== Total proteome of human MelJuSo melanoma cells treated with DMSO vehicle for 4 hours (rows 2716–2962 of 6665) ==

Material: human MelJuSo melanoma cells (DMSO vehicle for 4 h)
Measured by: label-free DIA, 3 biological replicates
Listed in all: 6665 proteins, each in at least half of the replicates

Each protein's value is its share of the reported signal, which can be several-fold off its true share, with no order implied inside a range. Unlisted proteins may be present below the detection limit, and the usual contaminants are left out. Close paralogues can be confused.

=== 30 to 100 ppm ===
sn-1-specific diacylglycerol lipase ABHD11 (ABHD11) [Q8NFV4]; Arf-GAP with coiled-coil, ANK repeat and PH domain-containing protein 2 (ACAP2) [Q15057]; Long-chain-fatty-acid--CoA ligase 1 (ACSL1) [P33121]; Disintegrin and metalloproteinase domain-containing protein 10 (ADAM10) [O14672]; ADP-ribosylhydrolase ARH3 (ADPRS) [Q9NX46]; RAC-alpha serine/threonine-protein kinase (AKT1) [P31749]; CD166 antigen (ALCAM) [Q13740]; Dolichyl-phosphate beta-glucosyltransferase (ALG5) [Q9Y673]; AMP deaminase 2 (AMPD2) [Q01433]; Ankyrin repeat domain-containing protein 17 (ANKRD17/ANKHD1) [O75179]; Ankyrin repeat and SAM domain-containing protein 1A (ANKS1A) [Q92625]; Anoctamin-6 (ANO6) [Q4KMQ2]; AP-1 complex subunit sigma-1A (AP1S1) [P61966]; AP-1 complex subunit sigma-2 (AP1S2) [P56377]; AP-3 complex subunit sigma-1 (AP3S1) [Q92572]; AP-3 complex subunit sigma-2 (AP3S2) [P59780]; ADP-ribosylation factor-like protein 8A (ARL8A/ARL8B) [Q96BM9]; LisH domain-containing protein ARMC9 (ARMC9) [Q7Z3E5]; Arrestin domain-containing protein 3 (ARRDC3) [Q96B67]; Activating transcription factor 7-interacting protein 1 (ATF7IP) [Q6VMQ6]; Autophagy-related protein 9A (ATG9A) [Q7Z3C6]; Serine-protein kinase ATM (ATM) [Q13315]; Plasma membrane calcium-transporting ATPase 1 (ATP2B1) [P20020]; Calcium-transporting ATPase type 2C member 1 (ATP2C1) [P98194]; BRISC and BRCA1-A complex member 1 (BABAM1) [Q9NWV8]; Bromodomain adjacent to zinc finger domain protein 1A (BAZ1A) [Q9NRL2]; Bridging integrator 3 (BIN3) [Q9NQY0]; Flavin reductase (NADPH) (BLVRB) [P30043]; Bromodomain-containing protein 1 (BRD1) [O95696].
Protein BRICK1 (BRK1) [Q8WUW1]; Protein C10 (C12orf57) [Q99622]; Histone-arginine methyltransferase CARM1 (CARM1) [Q86X55]; Protein CASC3 (CASC3) [O15234]; Caskin-2 (CASKIN2/LSM7) [Q8WXE0]; Caspase-7 (CASP7) [P55210]; CD276 antigen (CD276) [Q5ZPR3]; Serine/threonine-protein kinase MRCK alpha (CDC42BPA/CDC42BPB) [Q5VT25]; Choline/ethanolaminephosphotransferase 1 (CEPT1) [Q9Y6K0]; Cytosolic iron-sulfur assembly component 2A (CIAO2A) [Q9H5X1]; Bifunctional coenzyme A synthase (COASY) [Q13057]; Cytochrome c oxidase subunit 6C (COX6C) [P09669]; Cleavage and polyadenylation specificity factor subunit 3 (CPSF3) [Q9UKF6]; C-terminal-binding protein 1 (CTBP1) [Q13363]; Cytoplasmic tRNA 2-thiolation protein 2 (CTU2) [Q2VPK5]; Cullin-2 (CUL2) [Q13617]; Copper homeostasis protein cutC homolog (CUTC) [Q9NTM9]; CWF19-like protein 1 (CWF19L1) [Q69YN2]; NADH-cytochrome b5 reductase 1 (CYB5R1) [Q9UHQ9]; Disheveled-associated activator of morphogenesis 1 (DAAM1) [Q9Y4D1]; Lariat debranching enzyme (DBR1) [Q9UK59]; DDB1- and CUL4-associated factor 1 (DCAF1) [Q9Y4B6]; DDB1- and CUL4-associated factor 13 (DCAF13) [Q9NV06]; DDRGK domain-containing protein 1 (DDRGK1) [Q96HY6]; DENN domain-containing protein 4C (DENND4C) [Q5VZ89]; Putative pre-mRNA-splicing factor ATP-dependent RNA helicase DHX32 (DHX32) [Q7L7V1]; DnaJ homolog subfamily C member 2 (DNAJC2) [Q99543]; Deoxynucleotidyltransferase terminal-interacting protein 2 (DNTTIP2) [Q5QJE6]; tRNA-dihydrouridine(47) synthase [NAD(P)(+)]-like (DUS3L) [Q96G46].
RNA/RNP complex-1-interacting phosphatase (DUSP11) [O75319]; Dual specificity protein phosphatase 3 (DUSP3) [P51452]; Nondiscriminating glutamyl-tRNA synthetase EARS2, mitochondrial (EARS2) [Q5JPH6]; Early endosome antigen 1 (EEA1) [Q15075]; Elongation factor-like GTPase 1 (EFL1) [Q7Z2Z2]; Translation initiation factor eIF2B subunit delta (EIF2B4) [Q9UI10]; Eukaryotic translation initiation factor 4E type 2 (EIF4E2) [O60573]; Echinoderm microtubule-associated protein-like 4 (EML4) [Q9HC35]; Endonuclease G, mitochondrial (ENDOG) [Q14249]; DNA excision repair protein ERCC-6-like (ERCC6L) [Q2NKX8]; Endoplasmic reticulum-Golgi intermediate compartment protein 1 (ERGIC1) [Q969X5]; Steroid hormone receptor ERR1 (ESRRA) [P11474]; Ethanolamine kinase 1 (ETNK1) [Q9HBU6]; Exocyst complex component 1 (EXOC1) [Q9NV70]; Exocyst complex component 4 (EXOC4) [Q96A65]; Exocyst complex component 8 (EXOC8) [Q8IYI6]; FAS-associated death domain protein (FADD) [Q13158]; Fumarylacetoacetase (FAH) [P16930]; Squalene synthase (FDFT1) [P37268]; Protein fem-1 homolog A (FEM1A) [Q9BSK4]; Peptidyl-prolyl cis-trans isomerase FKBP14 (FKBP14) [Q9NWM8]; Peptidyl-prolyl cis-trans isomerase FKBP8 (FKBP8) [Q14318]; Ketosamine-3-kinase (FN3KRP) [Q9HA64]; Protein farnesyltransferase subunit beta (FNTB) [P49356]; Glutaredoxin-1 (GLRX) [P35754]; Golgin subfamily A member 2 (GOLGA2) [Q08379]; G patch domain-containing protein 11 (GPATCH11) [Q8N954]; G patch domain-containing protein 4 (GPATCH4) [Q5T3I0]; General transcription factor IIE subunit 1 (GTF2E1) [P29083].
General transcription factor 3C polypeptide 2 (GTF3C2) [Q8WUA4]; PTB domain-containing engulfment adapter protein 1 (GULP1) [Q9UBP9]; Histone deacetylase 3 (HDAC3) [O15379]; Haloacid dehalogenase-like hydrolase domain-containing protein 3 (HDHD3) [Q9BSH5]; Protein Hook homolog 3 (HOOK3) [Q86VS8]; BLOC-2 complex member HPS6 (HPS6) [Q86YV9]; Phosphatidylinositol 3,4,5-trisphosphate 5-phosphatase 2 (INPPL1) [O15357]; Integrator complex subunit 13 (INTS13) [Q9NVM9]; Integrator complex subunit 8 (INTS8) [Q75QN2]; Interferon regulatory factor 2-binding protein 1 (IRF2BP1) [Q8IU81]; IST1 homolog (IST1) [P53990]; Inositol-3-phosphate synthase 1 (ISYNA1) [Q9NPH2]; E3 ubiquitin-protein ligase Itchy homolog (ITCH) [Q96J02]; Inositol 1,4,5-trisphosphate-gated calcium channel ITPR3 (ITPR3) [Q14573]; Lysine-specific demethylase 3B (KDM3B) [Q7LBC6]; Kinesin-like protein KIF13A (KIF13A) [Q9H1H9]; Kinesin-like protein KIF1B (KIF1B) [O60333]; Kinesin-like protein KIF2A (KIF2A) [O00139]; Laminin subunit gamma-1 (LAMC1) [P11047]; Ragulator complex protein LAMTOR2 (LAMTOR2) [Q9Y2Q5]; La-related protein 4B (LARP4B) [Q92615]; Plastin-2 (LCP1) [P13796]; Protein LRATD2 (LRATD2) [Q96KN1]; Low-density lipoprotein receptor-related protein 8 (LRP8) [Q14114]; Mitogen-activated protein kinase kinase kinase 1 (MAP3K1) [Q13233]; Mitogen-activated protein kinase 9 (MAPK9) [P45984]; Serine/threonine-protein kinase greatwall (MASTL) [Q96GX5]; Methyl-CpG-binding domain protein 1 (MBD1) [Q9UIS9]; 7SK snRNA methylphosphate capping enzyme (MEPCE) [Q7L2J0].
eEF1A lysine and N-terminal methyltransferase (METTL13) [Q8N6R0]; Microfibrillar-associated protein 1 (MFAP1) [P55081]; E3 ubiquitin-protein ligase Midline-1 (MID1) [O15344]; Mitochondrial intermediate peptidase (MIPEP) [Q99797]; Microphthalmia-associated transcription factor (MITF) [O75030]; Myeloid leukemia factor 2 (MLF2) [Q15773]; Molybdenum cofactor sulfurase (MOCOS) [Q96EN8]; Large ribosomal subunit protein uL14m (MRPL14) [Q6P1L8]; Large ribosomal subunit protein uL16m (MRPL16) [Q9NX20]; Large ribosomal subunit protein uL18m (MRPL18) [Q9H0U6]; Large ribosomal subunit protein uL22m (MRPL22) [Q9NWU5]; Large ribosomal subunit protein mL51 (MRPL51) [Q4U2R6]; Large ribosomal subunit protein mL53 (MRPL53) [Q96EL3]; Small ribosomal subunit protein uS2m (MRPS2) [Q9Y399]; Small ribosomal subunit protein mS31 (MRPS31) [Q92665]; Small ribosomal subunit protein bS6m (MRPS6) [P82932]; Serine/threonine-protein kinase mTOR (MTOR) [P42345]; Metaxin-1 (MTX1) [Q13505]; Unconventional myosin-Ie (MYO1E) [Q12965]; Unconventional myosin-Va (MYO5A) [Q9Y4I1]; N-alpha-acetyltransferase 20 (NAA20) [P61599]; Neurochondrin (NCDN) [Q9UBB6]; Nck-associated protein 1 (NCKAP1) [Q9Y2A7]; Acyl carrier protein, mitochondrial (NDUFAB1) [O14561]; NADH dehydrogenase [ubiquinone] 1 alpha subcomplex assembly factor 3 (NDUFAF3) [Q9BU61]; NADH dehydrogenase [ubiquinone] 1 beta subcomplex subunit 11, mitochondrial (NDUFB11) [Q9NX14]; NADH dehydrogenase [ubiquinone] 1 beta subcomplex subunit 8, mitochondrial (NDUFB8) [O95169]; Negative elongation factor A (NELFA) [Q9H3P2]; Deaminated glutathione amidase (NIT1) [Q86X76].
Nucleoside diphosphate kinase homolog 7 (NME7) [Q9Y5B8]; Nucleolar protein 14 (NOP14) [P78316]; Cytosolic 5'-nucleotidase 3A (NT5C3A) [Q9H0P0]; NTF2-related export protein 1 (NXT1) [Q9UKK6]; Oxysterol-binding protein-related protein 8 (OSBPL8) [Q9BZF1]; Poly(A) polymerase alpha (PAPOLA) [P51003]; Programmed cell death protein 4 (PDCD4) [Q53EL6]; Pyruvate dehydrogenase protein X component, mitochondrial (PDHX) [O00330]; [Pyruvate dehydrogenase (acetyl-transferring)] kinase isozyme 1, mitochondrial (PDK1) [Q15118]; Peflin (PEF1) [Q9UBV8]; Xaa-Pro dipeptidase (PEPD) [P12955]; Phosphatidylinositol 5-phosphate 4-kinase type-2 gamma (PIP4K2C) [Q8TBX8]; Phosphatidylinositol 4-phosphate 5-kinase type-1 gamma (PIP5K1C/PIP5K1A) [O60331]; Pirin (PIR) [O00625]; 5'-3' exonuclease PLD3 (PLD3) [Q8IV08]; Plasminogen receptor (KT) (PLGRKT) [Q9HBL7]; DNA-directed RNA polymerase I subunit RPA49 (POLR1E) [Q9GZS1]; NADPH--cytochrome P450 reductase (POR) [P16435]; Suppressor of SWI4 1 homolog (PPAN) [Q9NQ55]; Protein regulator of cytokinesis 1 (PRC1) [O43663]; 5'-AMP-activated protein kinase catalytic subunit alpha-1 (PRKAA1) [Q13131]; Interferon-inducible double-stranded RNA-dependent protein kinase activator A (PRKRA) [O75569]; Protein PRRC2C (PRRC2C) [Q9Y520]; Proteasome subunit beta type-9 (PSMB9) [P28065]; Proteasome assembly chaperone 2 (PSMG2) [Q969U7]; Transcriptional regulator protein Pur-beta (PURB) [Q96QR8]; Paxillin (PXN) [P49023]; Partner of Y14 and mago (PYM1) [Q9BRP8]; Ras-related protein Rab-8B (RAB8B) [Q92930].
Rab GTPase-activating protein 1 (RABGAP1) [Q9Y3P9]; Rab5 GDP/GTP exchange factor (RABGEF1) [Q9UJ41]; Ras-related protein Rap-2a (RAP2A/RAP2B/RAP2C) [P10114]; Ras-related protein Rap-2c (RAP2C) [Q9Y3L5]; RCC1-like G exchanging factor-like protein (RCC1L) [Q96I51]; Mitochondrial Rho GTPase 2 (RHOT2) [Q8IXI1]; Ribonuclease H2 subunit C (RNASEH2C) [Q8TDP1]; Ribonuclease T2 (RNASET2) [O00584]; E3 ubiquitin-protein ligase BRE1B (RNF40) [O75150]; Roundabout homolog 1 (ROBO1) [Q9Y6N7]; Ribonuclease P protein subunit p40 (RPP40) [O75818]; Ras-related GTP-binding protein B (RRAGB/RRAGA) [Q5VZM2]; Arginine/serine-rich coiled-coil protein 2 (RSRC2) [Q7L4I2]; Protein S100-A16 (S100A16) [Q96FQ6]; 45 kDa calcium-binding protein (SDF4) [Q9BRK5]; Protein transport protein Sec24D (SEC24D) [O94855]; Adapter SH3BGRL (SH3BGRL) [O75368]; SHC-transforming protein 1 (SHC1) [P29353]; SWI/SNF-related matrix-associated actin-dependent regulator of chromatin subfamily A member 1 (SMARCA1) [P28370]; SPATS2-like protein (SPATS2L) [Q9NUQ6]; Signal peptidase complex subunit 2 (SPCS2) [Q15005]; Serine palmitoyltransferase 2 (SPTLC2) [O15270]; SRSF protein kinase 2 (SRPK2/SRPK1) [P78362]; Sulfiredoxin-1 (SRXN1) [Q9BYN0]; CMP-N-acetylneuraminate-beta-galactosamide-alpha-2,3-sialyltransferase 4 (ST3GAL4) [Q11206]; STAM-binding protein (STAMBP) [O95630]; Serine/threonine-protein kinase 26 (STK26/STK24) [Q9P289]; Striatin-interacting protein 1 (STRIP1) [Q5VSL9]; Synaptojanin-2-binding protein (SYNJ2BP) [P57105].
TBC1 domain family member 24 (TBC1D24) [Q9ULP9]; F-box-like/WD repeat-containing protein TBL1XR1 (TBL1XR1) [Q9BZK7]; TATA box-binding protein-like 1 (TBPL1) [P62380]; Very-long-chain enoyl-CoA reductase (TECR) [Q9NZ01]; Transcription factor AP-2-alpha (TFAP2A/TFAP2C) [P05549]; Metalloproteinase inhibitor 3 (TIMP3) [P35625]; Transmembrane 9 superfamily member 4 (TM9SF4) [Q92544]; Transmembrane emp24 domain-containing protein 4 (TMED4) [Q7Z7H5]; Transmembrane protein 179B (TMEM179B) [Q7Z7N9]; Cell cycle control protein 50A (TMEM30A) [Q9NV96]; Transmembrane protein 43 (TMEM43) [Q9BTV4]; Transmembrane protein 59 (TMEM59) [Q9BXS4]; Transmembrane protein 87A (TMEM87A) [Q8NBN3]; Transmembrane protein 87B (TMEM87B) [Q96K49]; Mitochondrial import receptor subunit TOM5 homolog (TOMM5) [Q8N4H5]; Tripeptidyl-peptidase 1 (TPP1) [O14773]; TNF receptor-associated factor 2 (TRAF2) [Q12933]; tRNA (uracil-5-)-methyltransferase homolog A (TRMT2A) [Q8IZ69]; Elongation factor Ts, mitochondrial (TSFM) [P43897]; Thiosulfate sulfurtransferase (TST) [Q16762]; Tetratricopeptide repeat protein 33 (TTC33) [Q6PID6]; Dual specificity protein kinase TTK (TTK) [P33981]; Tubulin--tyrosine ligase-like protein 12 (TTLL12) [Q14166]; Protein tweety homolog 3 (TTYH3) [Q9C0H2]; Gamma-tubulin complex component 3 (TUBGCP3) [Q96CW5]; Tumor suppressor candidate 2 (TUSC2) [O75896]; Ubiquitin-conjugating enzyme E2 H (UBE2H) [P62256]; Ubiquitin-like protein 5 (UBL5) [Q9BZL1]; 2-hydroxyacylsphingosine 1-beta-galactosyltransferase (UGT8) [Q16880].
Up-regulator of cell proliferation (URGCP) [Q8TCY9]; Ubiquitin carboxyl-terminal hydrolase 24 (USP24) [Q9UPU5]; Ubiquitin carboxyl-terminal hydrolase 4 (USP4) [Q13107]; U3 small nucleolar RNA-associated protein 6 homolog (UTP6) [Q9NYH9]; Protein VAC14 homolog (VAC14) [Q08AM6]; Deubiquitinating protein VCPIP1 (VCPIP1) [Q96JH7]; Vacuole membrane protein 1 (VMP1) [Q96GC9]; VPS35 endosomal protein-sorting factor-like (VPS35L) [Q7Z3J2]; Vacuolar protein-sorting-associated protein 36 (VPS36) [Q86VN1]; WASH complex subunit 4 (WASHC4) [Q2M389]; WD repeat and HMG-box DNA-binding protein 1 (WDHD1) [O75717]; WD repeat-containing protein 48 (WDR48) [Q8TAF3]; Zinc finger C3HC-type protein 1 (ZC3HC1) [Q86WB0]; Zinc finger FYVE domain-containing protein 16 (ZFYVE16) [Q7Z3T8]; Zinc finger protein ZPR1 (ZPR1) [O75312].